Bos taurus HIST2H2AB (Histone H2A) [E1BH22]

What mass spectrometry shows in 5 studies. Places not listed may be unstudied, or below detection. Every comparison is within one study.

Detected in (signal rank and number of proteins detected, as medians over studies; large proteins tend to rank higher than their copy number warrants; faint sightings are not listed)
  anterior pituitary — rank 1300 of 3800 (1 study)
  MDBK cells (Bos taurus with Caprine alphaherpesvirus 1) — rank 2000 of 3100 (1 study)
  MDBK cells — rank 2200 of 3100 (1 study)
  testis — rank 3000 of 4400 (1 study)

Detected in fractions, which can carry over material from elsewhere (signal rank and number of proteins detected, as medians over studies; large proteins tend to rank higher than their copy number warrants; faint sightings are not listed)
  heart, mitochondria — rank 520 of 3500 (1 study)

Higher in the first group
  TNFα/IL-6/sIL-6R cytokines vs untreated [culture medium of knee articular cartilage explants from 1-2-week-old calves]: 5.9× (n=3)
  injury plus cytokines vs untreated [culture medium of knee articular cartilage explants from 1-2-week-old calves]: 15× (n=3)